== NP_999292.2 (superoxide dismutase), Sus scrofa ==

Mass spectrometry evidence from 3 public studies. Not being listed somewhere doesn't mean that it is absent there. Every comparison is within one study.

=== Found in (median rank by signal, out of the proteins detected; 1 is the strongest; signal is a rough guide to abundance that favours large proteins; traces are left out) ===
  heart: #120 of 1300 (2 studies, 74 to 160)
  skeletal muscle: #230 of 1800 (2 studies, 180 to 280)
  skeletal muscle (thigh): #230 of 1700 (1 study)
  skeletal muscle (upper arm): #240 of 1600 (1 study)
  biceps femoris muscle: #210 of 910 (1 study)
  triceps brachii muscle: #230 of 950 (1 study)
  muscle satellite cells: #610 of 2700 (1 study)

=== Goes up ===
  differentiated vs proliferating, DMD — satellite cells isolated from skeletal muscle of 3-day-old pigs and expanded in culture — 1.7x (n=4)

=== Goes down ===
  DMD exon 52 deletion vs wild type, younger than 1 week — skeletal muscle of domestic pigs — 1.8x (n=4)